Protein content of the membrane fraction of human U-2 OS osteosarcoma cells [1-201 of 6847]

U-2 OS is a human osteosarcoma cell line widely used for imaging studies of organelles and translation. Membrane-associated proteins were extracted from control cells with a commercial detergent-based kit that first removes cytosolic proteins and then solubilises membranes. The proteins were then identified and quantified by data-independent mass spectrometry.

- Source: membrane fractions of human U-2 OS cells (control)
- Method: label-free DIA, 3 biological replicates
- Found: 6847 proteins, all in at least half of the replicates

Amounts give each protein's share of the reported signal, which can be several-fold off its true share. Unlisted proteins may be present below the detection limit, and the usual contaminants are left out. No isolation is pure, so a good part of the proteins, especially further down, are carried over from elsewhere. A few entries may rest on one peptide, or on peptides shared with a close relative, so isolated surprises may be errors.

- VIM Vimentin | 3.5%, known location: cytoplasm and cytoskeleton
- PDIA6 Protein disulfide-isomerase A6 | 1.9%, known location: endoplasmic reticulum and cell membrane
- HSPE1 10 kDa heat shock protein, mitochondrial | 1.8%, known location: mitochondrion
- HSPD1 60 kDa heat shock protein, mitochondrial | 1.3%, known location: mitochondrion
- ACTB Actin, cytoplasmic 1 | 1.1%, known location: cytoplasm and cytoskeleton
- PDIA3 Protein disulfide-isomerase A3 | 1.1%, known location: endoplasmic reticulum and melanosome
- LGALS1 Galectin-1 | 1%, known location: secreted and extracellular space
- HSPA9 Stress-70 protein, mitochondrial | 0.96%, known location: mitochondrion and nucleus
- GAPDH Glyceraldehyde-3-phosphate dehydrogenase | 0.78%, known location: cytoplasm and cytosol
- P4HB Protein disulfide-isomerase | 0.76%, known location: endoplasmic reticulum and melanosome
- HSP90B1 Endoplasmin | 0.74%, known location: endoplasmic reticulum and sarcoplasmic reticulum lumen
- ANXA2 Annexin A2 | 0.65%, known location: secreted and extracellular space
- CANX Calnexin | 0.64%, known location: endoplasmic reticulum and mitochondrion
- HSPA5 Endoplasmic reticulum chaperone BiP | 0.59%, known location: endoplasmic reticulum and melanosome
- RPS27A Ubiquitin-ribosomal protein eS31 fusion protein | 0.56%, known location: cytoplasm and nucleus
- KRT8 Keratin, type II cytoskeletal 8 | 0.55%, known location: cytoplasm and nucleus
- RAB10 Ras-related protein Rab-10 | 0.54%, known location: cytoplasmic vesicle membrane and Golgi
- PPIA Peptidyl-prolyl cis-trans isomerase A | 0.54%, known location: cytoplasm and secreted
- ACTN4 Alpha-actinin-4 | 0.51%, known location: nucleus and cytoplasm
- HNRNPK Heterogeneous nuclear ribonucleoprotein K | 0.5%, known location: cytoplasm and nucleus
- TUBA1C Tubulin alpha-1C chain | 0.49%, known location: cytoplasm and cytoskeleton
- TXNDC5 Thioredoxin domain-containing protein 5 | 0.48%, known location: endoplasmic reticulum
- PPIB Peptidyl-prolyl cis-trans isomerase B | 0.44%, known location: virion and endoplasmic reticulum
- MDH2 Malate dehydrogenase, mitochondrial | 0.44%, known location: mitochondrion
- RAB1A Ras-related protein Rab-1A | 0.42%, known location: Golgi and endoplasmic reticulum
- TUBB Tubulin beta chain | 0.42%, known location: cytoplasm and cytoskeleton
- SLC3A2 Amino acid transporter heavy chain SLC3A2 | 0.42%, known location: apical cell membrane and cell membrane
- DHRS2 Dehydrogenase/reductase SDR family member 2, mitochondrial | 0.42%, known location: mitochondrion and nucleus
- RPLP1 Large ribosomal subunit protein P1 | 0.39%
- ERP29 Endoplasmic reticulum resident protein 29 | 0.39%, known location: endoplasmic reticulum and melanosome
- C1QBP Complement component 1 Q subcomponent-binding protein, mitochondrial | 0.39%, known location: mitochondrion and nucleus
- CALR Calreticulin | 0.38%, known location: endoplasmic reticulum and cytoplasm
- SLC25A5 ADP/ATP translocase 2 | 0.38%, known location: mitochondrion and membrane
- AHNAK Neuroblast differentiation-associated protein AHNAK | 0.33%, known location: nucleus
- YWHAE 14-3-3 protein epsilon | 0.33%, known location: nucleus and cytoplasm
- SURF4 Surfeit locus protein 4 | 0.32%, known location: endoplasmic reticulum and Golgi
- MYH9 Myosin-9 | 0.32%, known location: cytoplasm and cytoskeleton
- RAP1A Ras-related protein Rap-1A | 0.32%, known location: cell membrane and cytoplasm
- PRDX3 Thioredoxin-dependent peroxide reductase, mitochondrial | 0.29%, known location: mitochondrion and cytoplasm
- STOML2 Stomatin-like protein 2, mitochondrial | 0.29%, known location: cell membrane and mitochondrion
- PRDX5 Peroxiredoxin-5, mitochondrial | 0.28%, known location: mitochondrion and cytoplasm
- VDAC1 Non-selective voltage-gated ion channel VDAC1 | 0.28%, known location: mitochondrion and cell membrane
- SERPINH1 Serpin H1 | 0.27%, known location: endoplasmic reticulum
- RPS13 Small ribosomal subunit protein uS15 | 0.27%, known location: cytoplasm and nucleus
- GLS Glutaminase kidney isoform, mitochondrial | 0.27%, known location: mitochondrion and cytoplasm
- RPN2 Dolichyl-diphosphooligosaccharide--protein glycosyltransferase subunit 2 | 0.26%, known location: endoplasmic reticulum
- MATR3 Matrin-3 | 0.25%, known location: nucleus
- CYB5R3 NADH-cytochrome b5 reductase 3 | 0.24%, known location: endoplasmic reticulum and mitochondrion
- RAB15 Ras-related protein Rab-15 | 0.24%, known location: cell membrane
- PRKCSH Glucosidase 2 subunit beta | 0.23%, known location: endoplasmic reticulum
- VCP Transitional endoplasmic reticulum ATPase | 0.23%, known location: cytoplasm and cytosol
- RCN1 Reticulocalbin-1 | 0.23%, known location: endoplasmic reticulum
- GRSF1 G-rich sequence factor 1 | 0.23%, known location: mitochondrion and cytoplasm
- RPS5 Small ribosomal subunit protein uS7 | 0.22%, known location: cytoplasm and nucleus
- PSAP Prosaposin | 0.22%, known location: lysosome and secreted
- ATP5F1B ATP synthase F(1) complex subunit beta, mitochondrial | 0.22%, known location: mitochondrion
- GOT2 Aspartate aminotransferase, mitochondrial | 0.22%, known location: mitochondrion and cell membrane
- TAGLN2 Transgelin-2 | 0.21%
- HNRNPA2B1 Heterogeneous nuclear ribonucleoproteins A2/B1 | 0.21%, known location: nucleus and nucleoplasm
- CS Citrate synthase, mitochondrial | 0.21%, known location: mitochondrion
- EEF2 Elongation factor 2 | 0.21%, known location: cytoplasm and nucleus
- VDAC2 Non-selective voltage-gated ion channel VDAC2 | 0.2%, known location: mitochondrion and membrane
- YWHAZ 14-3-3 protein zeta/delta | 0.2%, known location: cytoplasm and melanosome
- GNG12 Guanine nucleotide-binding protein G(I)/G(S)/G(O) subunit gamma-12 | 0.2%, known location: cell membrane
- SNRPD3 Small nuclear ribonucleoprotein Sm D3 | 0.2%, known location: cytoplasm and cytosol
- TOMM22 Mitochondrial import receptor subunit TOM22 homolog | 0.19%, known location: mitochondrion
- SNRPE Small nuclear ribonucleoprotein E | 0.19%, known location: cytoplasm and cytosol
- MYL6 Myosin light polypeptide 6 | 0.19%
- CAV1 Caveolin-1 | 0.18%, known location: Golgi and cell membrane
- P4HA1 Prolyl 4-hydroxylase subunit alpha-1 | 0.18%, known location: endoplasmic reticulum
- CCT4 T-complex protein 1 subunit delta | 0.18%, known location: cytoplasm and melanosome
- ENO1 Alpha-enolase | 0.18%, known location: cytoplasm and cell membrane
- SLC1A5 Neutral amino acid transporter B(0) | 0.18%, known location: cell membrane and melanosome
- GANAB Neutral alpha-glucosidase AB | 0.17%, known location: endoplasmic reticulum and Golgi
- ACAT1 Acetyl-CoA acetyltransferase, mitochondrial | 0.17%, known location: mitochondrion
- NUCB2 Nucleobindin-2 | 0.17%, known location: Golgi and membrane
- TFRC Transferrin receptor protein 1 | 0.17%, known location: cell membrane and melanosome
- ATP5F1A ATP synthase F(1) complex subunit alpha, mitochondrial | 0.17%, known location: mitochondrion and cell membrane
- TIMM50 Mitochondrial import inner membrane translocase subunit TIM50 | 0.17%, known location: mitochondrion and nucleus
- SSR4 Translocon-associated protein subunit delta | 0.17%, known location: endoplasmic reticulum
- HSPA8 Heat shock cognate 71 kDa protein | 0.16%, known location: cytoplasm and melanosome
- EEF1A1P5 Putative elongation factor 1-alpha-like 3 | 0.16%, known location: cytoplasm
- TXN2 Thioredoxin, mitochondrial | 0.16%, known location: mitochondrion
- CLTC Clathrin heavy chain 1 | 0.16%, known location: cytoplasmic vesicle membrane and membrane
- PRDX1 Peroxiredoxin-1 | 0.16%, known location: cytoplasm and melanosome
- RPLP0 Large ribosomal subunit protein uL10 | 0.15%, known location: nucleus and cytoplasm
- DLD Dihydrolipoyl dehydrogenase, mitochondrial | 0.15%, known location: mitochondrion and nucleus
- ECHS1 Enoyl-CoA hydratase, mitochondrial | 0.15%, known location: mitochondrion
- PLEC Plectin | 0.15%, known location: cytoplasm and cytoskeleton
- LRPPRC Leucine-rich PPR motif-containing protein, mitochondrial | 0.15%, known location: mitochondrion and nucleus
- RPN1 Dolichyl-diphosphooligosaccharide--protein glycosyltransferase subunit 1 | 0.15%, known location: endoplasmic reticulum and melanosome
- RAB11B Ras-related protein Rab-11B | 0.15%, known location: recycling endosome membrane and cytoplasmic vesicle
- DDX39B Spliceosome RNA helicase DDX39B | 0.14%, known location: nucleus and cytoplasm
- ANXA1 Annexin A1 | 0.14%, known location: nucleus and cytoplasm
- NUP62 Nuclear pore glycoprotein p62 | 0.14%, known location: nucleus and nuclear pore complex
- FKBP10 Peptidyl-prolyl cis-trans isomerase FKBP10 | 0.13%, known location: endoplasmic reticulum
- HM13 Signal peptide peptidase | 0.13%, known location: endoplasmic reticulum and membrane
- LDHA L-lactate dehydrogenase A chain | 0.13%, known location: cytoplasm
- CALU Calumenin | 0.13%, known location: endoplasmic reticulum and Golgi
- CDC42 Cell division control protein 42 homolog | 0.13%, known location: cell membrane and cytoplasm
- EEF1A2 Elongation factor 1-alpha 2 | 0.13%, known location: endoplasmic reticulum
- FLNA Filamin-A | 0.13%, known location: cytoplasm and cell cortex
- FLNB Filamin-B | 0.13%, known location: cytoplasm and cell cortex
- RPLP2 Large ribosomal subunit protein P2 | 0.13%
- LDHB L-lactate dehydrogenase B chain | 0.13%, known location: cytoplasm and mitochondrion
- BSG Basigin | 0.13%, known location: melanosome and cell membrane
- ATAD3B ATPase family AAA domain-containing protein 3B | 0.13%, known location: mitochondrion
- TUBB6 Tubulin beta-6 chain | 0.13%, known location: cytoplasm and cytoskeleton
- ETFA Electron transfer flavoprotein subunit alpha, mitochondrial | 0.13%, known location: mitochondrion
- POTEF POTE ankyrin domain family member F | 0.12%, known location: cytoplasm and cell cortex
- ERO1A ERO1-like protein alpha | 0.12%, known location: endoplasmic reticulum and Golgi
- HNRNPD Heterogeneous nuclear ribonucleoprotein D0 | 0.12%, known location: nucleus and cytoplasm
- MSN Moesin | 0.12%, known location: cell membrane and cytoplasm
- LRRC59 Leucine-rich repeat-containing protein 59 | 0.12%, known location: microsome membrane and endoplasmic reticulum
- HYOU1 Hypoxia up-regulated protein 1 | 0.12%, known location: endoplasmic reticulum
- APMAP Adipocyte plasma membrane-associated protein | 0.12%, known location: membrane
- HK1 Hexokinase-1 | 0.12%, known location: mitochondrion and cytoplasm
- ACTN1 Alpha-actinin-1 | 0.12%, known location: cytoplasm and cytoskeleton
- PAICS Bifunctional phosphoribosylaminoimidazole carboxylase/phosphoribosylaminoimidazole succinocarboxamide synthetase | 0.12%
- KTN1 Kinectin | 0.12%, known location: endoplasmic reticulum
- PCBP2 Poly(rC)-binding protein 2 | 0.12%, known location: nucleus and cytoplasm
- SRSF7 Serine/arginine-rich splicing factor 7 | 0.12%, known location: nucleus and cytoplasm
- RPS7 Small ribosomal subunit protein eS7 | 0.12%, known location: cytoplasm and cytoskeleton
- NPM1 Nucleophosmin | 0.11%, known location: nucleus and nucleolus
- RAB7A Ras-related protein Rab-7a | 0.11%, known location: cytoplasmic vesicle and phagosome membrane
- P3H1 Prolyl 3-hydroxylase 1 | 0.11%, known location: endoplasmic reticulum and secreted
- PCBP1 Poly(rC)-binding protein 1 | 0.11%, known location: nucleus and cytoplasm
- OAT Ornithine aminotransferase, mitochondrial | 0.11%, known location: mitochondrion
- YWHAQ 14-3-3 protein theta | 0.11%, known location: cytoplasm
- PRDX4 Peroxiredoxin-4 | 0.11%, known location: cytoplasm and endoplasmic reticulum
- IL22 Interleukin-22 | 0.11%, seen in 2 of 3, known location: secreted
- HADHA Trifunctional enzyme subunit alpha, mitochondrial | 0.11%, known location: mitochondrion
- ITGB1 Integrin beta-1 | 0.11%, known location: cell membrane and cell projection
- TUBA4A Tubulin alpha-4A chain | 0.11%, known location: cytoplasm and cytoskeleton
- LAMP2 Lysosome-associated membrane glycoprotein 2 | 0.11%, known location: lysosome and endosome membrane
- EZR Ezrin | 0.11%, known location: apical cell membrane and cell projection
- OGDH 2-oxoglutarate dehydrogenase complex component E1 | 0.1%, known location: mitochondrion and nucleus
- DDOST Dolichyl-diphosphooligosaccharide--protein glycosyltransferase 48 kDa subunit | 0.1%, known location: endoplasmic reticulum
- KPNB1 Importin subunit beta-1 | 0.1%, known location: cytoplasm and nucleus
- HSP90AB1 Heat shock protein HSP 90-beta | 0.1%, known location: cytoplasm and melanosome
- SPTAN1 Spectrin alpha chain, non-erythrocytic 1 | 0.1%, known location: cytoplasm and cytoskeleton
- MYDGF Myeloid-derived growth factor | 0.1%, known location: secreted and endoplasmic reticulum
- RPL12 Large ribosomal subunit protein uL11 | 0.1%, known location: cytoplasm
- NDUFAB1 Acyl carrier protein, mitochondrial | 0.099%, known location: mitochondrion
- SUMF2 Inactive C-alpha-formylglycine-generating enzyme 2 | 0.099%, known location: endoplasmic reticulum
- TIMM44 Mitochondrial import inner membrane translocase subunit TIM44 | 0.099%, known location: mitochondrion
- GNAS Guanine nucleotide-binding protein G(s) subunit alpha isoforms XLas | 0.099%, known location: cell membrane and apical cell membrane
- RPL7 Large ribosomal subunit protein uL30 | 0.098%, known location: cytoplasm
- RAB2A Ras-related protein Rab-2A | 0.097%, known location: endoplasmic reticulum and melanosome
- HNRNPA1 Heterogeneous nuclear ribonucleoprotein A1 | 0.097%, known location: nucleus and cytoplasm
- FDXR NADPH:adrenodoxin oxidoreductase, mitochondrial | 0.097%, known location: mitochondrion
- ESYT1 Extended synaptotagmin-1 | 0.094%, known location: endoplasmic reticulum and cell membrane
- FH Fumarate hydratase, mitochondrial | 0.094%, known location: mitochondrion and cytoplasm
- HNRNPM Heterogeneous nuclear ribonucleoprotein M | 0.094%, known location: nucleus and nucleolus
- RPS2 Small ribosomal subunit protein uS5 | 0.093%, known location: cytoplasm and nucleus
- FUS RNA-binding protein FUS | 0.093%, known location: nucleus
- ANXA5 Annexin A5 | 0.092%
- ALDOA Fructose-bisphosphate aldolase A | 0.092%, known location: cytoplasm and myofibril
- RAB5C Ras-related protein Rab-5C | 0.092%, known location: cell membrane and early endosome membrane
- DHX9 ATP-dependent RNA helicase A | 0.091%, known location: nucleus and nucleoplasm
- SDHB Succinate dehydrogenase [ubiquinone] iron-sulfur subunit, mitochondrial | 0.09%, known location: mitochondrion
- RPS18 Small ribosomal subunit protein uS13 | 0.089%, known location: cytoplasm
- RRAS Ras-related protein R-Ras | 0.089%, known location: cell membrane
- UQCRC1 Cytochrome b-c1 complex subunit 1, mitochondrial | 0.088%, known location: mitochondrion
- TMX1 Thioredoxin-related transmembrane protein 1 | 0.088%, known location: endoplasmic reticulum and mitochondrion
- CCT2 T-complex protein 1 subunit beta | 0.087%, known location: cytoplasm
- ATP2A2 Sarcoplasmic/endoplasmic reticulum calcium ATPase 2 | 0.087%, known location: endoplasmic reticulum and sarcoplasmic reticulum membrane
- RPL4 Large ribosomal subunit protein uL4 | 0.087%, known location: cytoplasm
- RAN GTP-binding nuclear protein Ran | 0.086%, known location: nucleus and cytoplasm
- TMCO1 Calcium load-activated calcium channel | 0.086%, known location: endoplasmic reticulum and Golgi
- MCAM Cell surface glycoprotein MUC18 | 0.086%, known location: membrane
- ALDH1B1 Aldehyde dehydrogenase X, mitochondrial | 0.085%, known location: mitochondrion
- ALCAM CD166 antigen | 0.085%, known location: cell membrane and cell projection
- ATP1B3 Sodium/potassium-transporting ATPase subunit beta-3 | 0.084%, known location: apical cell membrane and basolateral cell membrane
- PGK1 Phosphoglycerate kinase 1 | 0.084%, known location: cytoplasm and cytosol
- MAIP1 m-AAA protease-interacting protein 1, mitochondrial | 0.084%, known location: mitochondrion
- TUBB3 Tubulin beta-3 chain | 0.084%, known location: cytoplasm and cytoskeleton
- RPS9 Small ribosomal subunit protein uS4 | 0.084%, known location: cytoplasm and nucleus
- HNRNPR Heterogeneous nuclear ribonucleoprotein R | 0.084%, known location: nucleus and microsome
- ILF3 Interleukin enhancer-binding factor 3 | 0.083%, known location: nucleus and nucleolus
- XRCC5 X-ray repair cross-complementing protein 5 | 0.083%, known location: nucleus and nucleolus
- RPL18A Large ribosomal subunit protein eL20 | 0.082%, known location: cytoplasm
- MIF Macrophage migration inhibitory factor | 0.082%, known location: secreted and cytoplasm
- CNPY2 Protein canopy homolog 2 | 0.082%, known location: endoplasmic reticulum
- IDH3A Isocitrate dehydrogenase [NAD] subunit alpha, mitochondrial | 0.081%, known location: mitochondrion
- RPL15 Large ribosomal subunit protein eL15 | 0.081%, known location: cytoplasm
- ACO2 Aconitate hydratase, mitochondrial | 0.081%, known location: mitochondrion
- GCSH Glycine cleavage system H protein, mitochondrial | 0.081%, known location: mitochondrion
- RAP2B Ras-related protein Rap-2b | 0.081%, known location: recycling endosome membrane
- THY1 Thy-1 membrane glycoprotein | 0.081%, known location: cell membrane
- SHMT2 Serine hydroxymethyltransferase, mitochondrial | 0.081%, known location: mitochondrion and cytoplasm
- ATL3 Atlastin-3 | 0.081%, known location: endoplasmic reticulum
- PDHB Pyruvate dehydrogenase E1 component subunit beta, mitochondrial | 0.08%, known location: mitochondrion
- CRTAP Cartilage-associated protein | 0.079%, known location: secreted and extracellular space
- PFN1 Profilin-1 | 0.079%, known location: cytoplasm and cytoskeleton
- DDX5 Probable ATP-dependent RNA helicase DDX5 | 0.079%, known location: nucleus and nucleolus
- DLST Dihydrolipoyllysine-residue succinyltransferase component of 2-oxoglutarate dehydrogenase complex, mitochondrial | 0.079%, known location: mitochondrion and nucleus
- G3BP1 Ras GTPase-activating protein-binding protein 1 | 0.079%, known location: cytoplasm and cytosol
- TUBA1A Tubulin alpha-1A chain | 0.078%, known location: cytoplasm and cytoskeleton
- GNAI2 Guanine nucleotide-binding protein G(i) subunit alpha-2 | 0.078%, known location: cytoplasm and cytoskeleton
- SEC22B Vesicle-trafficking protein SEC22b | 0.078%, known location: endoplasmic reticulum and Golgi

ER chaperones and folding enzymes such as PDIA6, PDIA3, P4HB, endoplasmin, BiP, calnexin and calreticulin are among the most abundant proteins, together with mitochondrial chaperones (HSPD1, HSPE1, HSPA9) and the intermediate filament vimentin, typical of mesenchymal cells. The extraction yields a crude membrane fraction rather than a pure one, so abundant cytoskeletal, ribosomal and nuclear proteins are also present.